BP1563 – Chromate reductase in Bordetella pertussis

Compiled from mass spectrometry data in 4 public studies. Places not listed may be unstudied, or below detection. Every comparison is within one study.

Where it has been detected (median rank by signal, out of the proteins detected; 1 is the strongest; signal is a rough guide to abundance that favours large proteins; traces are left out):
cultured cells [no. 620 of 1500 (3 studies, 520 to 770)]

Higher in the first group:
hfq deletion vs wild type, both in iron-replete medium — Bordetella pertussis Tohama I cultured in Steiner-Scholte medium — 15x (n=4)
hfq deletion vs wild type, both in iron-depleted medium — Bordetella pertussis Tohama I cultured in Steiner-Scholte medium — 1.9x (n=4)
iron-depleted vs iron-replete medium, wild type — Bordetella pertussis Tohama I cultured in Steiner-Scholte medium — 12x (n=4)
iron-depleted vs iron-replete medium, hfq mutant — Bordetella pertussis Tohama I cultured in Steiner-Scholte medium — 1.5x (n=4)
50 mM MgSO4 modulating conditions vs non-modulating conditions, in wild type — Bordetella pertussis Tohama I cells grown in Stainer-Scholte medium — 1.8x (n=5)